Title: Mus musculus Polr1h (DNA-directed RNA polymerase I subunit RPA12) [Q791N7]

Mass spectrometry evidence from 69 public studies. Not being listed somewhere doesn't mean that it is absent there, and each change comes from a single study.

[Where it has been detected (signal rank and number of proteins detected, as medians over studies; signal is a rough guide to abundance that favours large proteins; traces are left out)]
* CGR8 cells  no. 1600 of 6000 (1 study)
* CD8+ T cells  no. 2400 of 6800 (7 studies, 1900 to 4900)
* immortalized bone marrow-derived macrophages  no. 2000 of 4600 (2 studies, 1900 to 2100)
* neural progenitor cells  no. 2500 of 6300 (1 study)
* C2C12 myotubes  no. 1900 of 3600 (1 study)
* Pfa1 cells  no. 2200 of 4100 (1 study)
* pancreatic cancer cells  no. 3100 of 7100 (1 study)
* pluripotent stem cells  no. 3100 of 7000 (1 study)
* embryonic fibroblasts  no. 3400 of 7700 (7 studies, 1600 to 5900)
* glomerulus  no. 3300 of 7400 (2 studies, 2300 to 4300)
* embryonic stem cells  no. 2900 of 5400 (14 studies, middle half 2200 to 3600)
* RAW264.7 cells  no. 3100 of 6200 (1 study)
* BMA3.1A7 cells  no. 3000 of 5500 (1 study)
* small cell lung cancer cells  no. 3100 of 5700 (1 study)
* CD4+ T cells  no. 3200 of 6100 (3 studies, 2200 to 4400)
* BV-2 cells  no. 3500 of 7100 (2 studies, 3300 to 3800)
* blastocyst  no. 3300 of 5100 (2 studies, 2900 to 3700)
* Hepa 1-6 cells  no. 4100 of 7800 (1 study)
* J774A.1 cells  no. 3700 of 5900 (1 study)
* microglia  no. 4100 of 7000 (1 study)
* cytotoxic T cells  no. 4000 of 6300 (2 studies, 3700 to 4200)
* embryo  no. 3800 of 5700 (1 study)
* mast cells  no. 4300 of 6600 (1 study)
* thymus  no. 4900 of 8000 (1 study)
* activated B cells  no. 4900 of 7800 (2 studies, 4700 to 5100)
* IMG microglial cells  no. 5000 of 7700 (2 studies, 4900 to 5000)
* hematopoietic progenitor cells  no. 4600 of 6600 (1 study)
* intestinal epithelial cells  no. 4900 of 7300 (1 study)
* blood progenitor cells  no. 5500 of 8300 (1 study)
* kidney glomerulus  no. 5800 of 8800 (1 study)

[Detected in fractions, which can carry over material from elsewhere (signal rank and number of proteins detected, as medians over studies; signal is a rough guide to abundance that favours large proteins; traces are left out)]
* pluripotent stem cells, chromatin  no. 1100 of 5600 (1 study)
* embryonic stem cells, nucleus  no. 1800 of 6700 (1 study)
* embryonic stem cells, chromatin  no. 2100 of 7900 (1 study)

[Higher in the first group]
* 8-cell embryo vs 4-cell embryo — mouse oocytes and preimplantation embryos — quantified only in 8-cell (n=3)
* LPS + IL-4 stimulation vs naive — primary B cells from mouse lymph nodes, activated in culture — 3.1× (n=3)
* LPS and IL-4 (24 h) vs naive — CD19+ B cells sorted from lymph nodes of adult C57BL/6 mice — 1.8× (n=3)
* anti-IgM + anti-CD40 (40 h) vs naive — B cells purified from lymph nodes of adult C57BL/6 mice — 1.7× (n=3)
* CD3/CD28 activation for 24 h vs non-stimulated, empty vector — primary CD4+ T cells from mice transduced with an empty vector — 2.6× (n=4)
* CD3/CD28 activation for 48 h vs non-stimulated, empty vector — primary CD4+ T cells from mice transduced with an empty vector — 4.3× (n=4)
* CYLD-deficient vs wild-type, day 4 of reprogramming — mouse embryonic fibroblasts and early iPSC colonies during reprogramming with Yamanaka factors — 1.5× (n=3)
* day 3 vs day 0 of reprogramming, CYLD-deficient — mouse embryonic fibroblasts and early iPSC colonies during reprogramming with Yamanaka factors — 2.1× (n=3)
* 2iL to serum/LIF for 1 day vs 2iL — mouse E14Tg2a embryonic stem cells — 1.7× (n=3)
* low arginine vs normal arginine medium, both with DMSO — mouse MBEC4 brain microvascular endothelial cells — 1.7× (n=3)

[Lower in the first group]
* Myc knockout vs control — splenic follicular B cells from mice, sorted and activated in culture with anti-IgM and IL-4 for 24 h — 2× (n=3)
* 24 h starvation vs untreated — cultured Kras-driven mouse cancer cells (PMXS vector control line) — 1.4× (n=3)
* DSS colitis day 10 vs healthy — decellularized extracellular matrix of colon from mice — 2.2× (n=5)
* Lonp1 siRNA knockdown (48 h) vs non-targeting siRNA — immortalized mouse embryonic fibroblasts — quantified only in control (n=3)
* Clpp knockout plus Lonp1 knockdown vs control — immortalized mouse embryonic fibroblasts — quantified only in control (n=3)
* 6-AN/Cys@ZIF-8 (24 h) vs untreated — mouse Hepa1-6 hepatoma cells — 1.5× (n=4)
* IgE and IL-33 vs untreated — cultured primary mouse mast cells — 1.6× (n=4)
* IgE, IL-4 and IL-33 vs untreated — cultured primary mouse mast cells — 1.7× (n=4)
* 24 h 2D culture of primary hepatocytes vs whole liver — primary hepatocytes isolated from liver of adult male C57BL/6NTac mice and 2D-cultured vs liver of adult male C57BL/6NTac mice — 4.1× (n=8)

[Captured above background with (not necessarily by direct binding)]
* Biotin-pd7SK pull-down vs scrambled Biotin-scr control — streptavidin pull-downs with biotinylated RNA oligonucleotides from lysate of mouse NSC-34 cells — quantified only in 7SK pull-down (n=3)